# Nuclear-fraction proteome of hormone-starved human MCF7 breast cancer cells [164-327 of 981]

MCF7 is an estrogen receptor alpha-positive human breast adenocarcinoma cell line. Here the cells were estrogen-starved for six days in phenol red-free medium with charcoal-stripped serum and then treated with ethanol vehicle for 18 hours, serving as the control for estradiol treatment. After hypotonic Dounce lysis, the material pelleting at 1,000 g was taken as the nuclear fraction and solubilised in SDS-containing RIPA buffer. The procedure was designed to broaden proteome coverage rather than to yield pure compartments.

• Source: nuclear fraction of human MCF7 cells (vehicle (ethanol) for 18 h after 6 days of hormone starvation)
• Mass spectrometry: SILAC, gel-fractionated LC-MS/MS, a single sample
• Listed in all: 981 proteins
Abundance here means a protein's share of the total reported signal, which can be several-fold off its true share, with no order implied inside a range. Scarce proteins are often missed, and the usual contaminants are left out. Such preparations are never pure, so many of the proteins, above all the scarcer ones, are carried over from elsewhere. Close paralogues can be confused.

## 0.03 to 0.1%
• ACAA2 — usual location: mitochondrion
• ACO2 — usual location: mitochondrion
• AHCY — usual location: cytoplasm and melanosome
• AK3 — usual location: mitochondrion
• ALDH6A1 — usual location: mitochondrion
• ALDH7A1 — usual location: cytoplasm and cytosol
• ALDOC
• ANXA5
• ANXA6 — usual location: cytoplasm and melanosome
• APEX1 — usual location: nucleus and nucleolus
• ATP5F1C — usual location: mitochondrion
• ATP5PO — usual location: mitochondrion
• BZW2 — usual location: cytoplasm
• CA2 — usual location: cytoplasm and cell membrane
• CALR — usual location: endoplasmic reticulum and cytoplasm
• CALU — usual location: endoplasmic reticulum and Golgi
• CHCHD3 — usual location: mitochondrion and cytoplasm
• CLTA — usual location: cytoplasmic vesicle membrane and membrane
• CLTC — usual location: cytoplasmic vesicle membrane and membrane
• COX5A — usual location: mitochondrion
• CTNNA1 — usual location: cytoplasm and cytoskeleton
• DCXR — usual location: membrane
• DDX17 — usual location: nucleus and nucleolus
• DECR1 — usual location: mitochondrion
• DEK — usual location: nucleus
• DLD — usual location: mitochondrion and nucleus
• DSP — usual location: cell junction and desmosome
• ECI1 — usual location: mitochondrion
• EIF4A3 — usual location: nucleus and cytoplasm
• ELAVL1 — usual location: cytoplasm and nucleus
• EPPK1 — usual location: cytoplasm and cytoskeleton
• ERH — usual location: nucleus
• ERP29 — usual location: endoplasmic reticulum and melanosome
• ERP44 — usual location: endoplasmic reticulum
• EZR/MSN — usual location: apical cell membrane and cell projection
• FASN — usual location: cytoplasm and melanosome
• FEN1 — usual location: nucleus and nucleolus
• FKBP3 — usual location: nucleus
• FLNB — usual location: cytoplasm and cell cortex
• FUBP1 — usual location: nucleus
• FUS — usual location: nucleus
• GPD2 — usual location: mitochondrion
• GPI — usual location: cytoplasm and secreted
• H1-0 — usual location: nucleus and chromosome
• HMGB3 — usual location: nucleus and chromosome
• HNRNPD — usual location: nucleus and cytoplasm
• HNRNPH3 — usual location: nucleus
• HNRNPUL2 — usual location: nucleus
• HSD17B4 — usual location: peroxisome
• HYOU1 — usual location: endoplasmic reticulum
• IARS2 — usual location: mitochondrion
• IDH1 — usual location: cytoplasm and cytosol
• IDH3A — usual location: mitochondrion
• IMMT — usual location: mitochondrion
• KHSRP — usual location: nucleus and cytoplasm
• LDHA — usual location: cytoplasm
• LSS — usual location: endoplasmic reticulum
• MATR3 — usual location: nucleus
• MCCC2 — usual location: mitochondrion
• MTHFD1 — usual location: cytoplasm
• MYH9 — usual location: cytoplasm and cytoskeleton
• NDUFS1 — usual location: mitochondrion
• NDUFS2 — usual location: mitochondrion
• NHERF1 — usual location: cytoplasm and apical cell membrane
• NOP56 — usual location: nucleus and nucleolus
• OGDH — usual location: mitochondrion and nucleus
• PAFAH1B3 — usual location: cytoplasm
• PCYOX1 — usual location: lysosome
• PDHA1/PDHA2 — usual location: mitochondrion
• PGD — usual location: cytoplasm
• PGRMC1 — usual location: microsome membrane and smooth endoplasmic reticulum membrane
• POR — usual location: endoplasmic reticulum
• PRDX2 — usual location: cytoplasm
• PRDX4 — usual location: cytoplasm and endoplasmic reticulum
• PRDX6 — usual location: cytoplasm and lysosome
• PSMA7 — usual location: cytoplasm and nucleus
• PSME1
• PTBP1 — usual location: nucleus
• RAB11B/RAB11A — usual location: recycling endosome membrane and cytoplasmic vesicle
• RAB1B/RAB1A/RAB1C — usual location: cytoplasm and membrane
• RAB6A — usual location: Golgi and cytoplasmic vesicle
• RAB7A — usual location: cytoplasmic vesicle and phagosome membrane
• RCC1 — usual location: nucleus and chromosome
• RMDN1 — usual location: cytoplasm and cytoskeleton
• RPL10A — usual location: cytoplasm
• RPL23A — usual location: cytoplasm and nucleus
• RPL34 — usual location: cytoplasm and cytosol
• RPL35 — usual location: cytoplasm
• RPL6 — usual location: cytoplasm and cytosol
• RPLP0/RPLP0P6 — usual location: nucleus and cytoplasm
• RPS15A — usual location: cytoplasm and nucleus
• RPS18 — usual location: cytoplasm
• RPS3 — usual location: cytoplasm and nucleus
• RPS3A — usual location: cytoplasm and nucleus
• RPS9 — usual location: cytoplasm and nucleus
• RUVBL2 — usual location: nucleus and nucleoplasm
• S100A13 — usual location: cytoplasm and secreted
• SARNP — usual location: nucleus
• SEC22B — usual location: endoplasmic reticulum and Golgi
• SEPTIN7 — usual location: cytoplasm and chromosome
• SEPTIN9 — usual location: cytoplasm and cytoskeleton
• SFN — usual location: cytoplasm and nucleus
• SFXN1 — usual location: mitochondrion
• SLC25A13 — usual location: mitochondrion
• SMC1A — usual location: nucleus and chromosome
• SMC3 — usual location: nucleus and chromosome
• SND1 — usual location: cytoplasm and nucleus
• SNRNP70 — usual location: nucleus and nucleoplasm
• SNRPA1 — usual location: nucleus
• SNRPB/SNRPN — usual location: cytoplasm and cytosol
• SPTAN1 — usual location: cytoplasm and cytoskeleton
• SRSF2/SRSF8 — usual location: nucleus and nucleoplasm
• SRSF3 — usual location: nucleus and cytoplasm
• SRSF6 — usual location: nucleus
• SRSF7 — usual location: nucleus and cytoplasm
• SRSF9 — usual location: nucleus
• SSBP1 — usual location: mitochondrion
• STIP1 — usual location: cytoplasm and nucleus
• SUB1 — usual location: nucleus
• SYNCRIP — usual location: cytoplasm and microsome
• TKT
• TMED9 — usual location: endoplasmic reticulum and Golgi
• TMPO — usual location: nucleus and chromosome
• TMX1 — usual location: endoplasmic reticulum and mitochondrion
• TPD52L2
• TPM4 — usual location: cytoplasm and cytoskeleton
• TST — usual location: mitochondrion
• TUBB4B/TUBB4A — usual location: cytoplasm and cytoskeleton
• UBA1 — usual location: cytoplasm and mitochondrion
• UBE2N/UBE2NL — usual location: nucleus and cytoplasm
• UQCRC2 — usual location: mitochondrion
• VAPB — usual location: endoplasmic reticulum
• XRCC5 — usual location: nucleus and nucleolus
• YWHAB — usual location: cytoplasm and melanosome
• YWHAG — usual location: cytoplasm and cytosol
• YWHAH
• YWHAQ — usual location: cytoplasm

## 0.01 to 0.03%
• ABAT — usual location: mitochondrion
• ABHD11 — usual location: mitochondrion
• ACTR3 — usual location: cytoplasm and cytoskeleton
• AK2 — usual location: mitochondrion
• ALDH4A1 — usual location: mitochondrion
• API5 — usual location: nucleus and cytoplasm
• ATIC — usual location: cytoplasm and cytosol
• CAT — usual location: peroxisome
• CBX5 — usual location: nucleus and chromosome
• CNPY2 — usual location: endoplasmic reticulum
• DHX9 — usual location: nucleus and nucleoplasm
• FBL — usual location: nucleus and nucleolus
• FDXR — usual location: mitochondrion
• HNRNPF — usual location: nucleus and nucleoplasm
• KHDRBS1 — usual location: nucleus and cytoplasm
• MYOF — usual location: cell membrane and nucleus
• NSF — usual location: cytoplasm
• OAT — usual location: mitochondrion
• PARP1 — usual location: chromosome and nucleus
• PGAM5 — usual location: mitochondrion
• PRPF6 — usual location: nucleus and nucleoplasm
• RPS13 — usual location: cytoplasm and nucleus
• SLC25A1 — usual location: mitochondrion
• SNRPD2 — usual location: cytoplasm and cytosol
• SRP14 — usual location: cytoplasm
• TAGLN2
• TOP2B — usual location: nucleus and nucleolus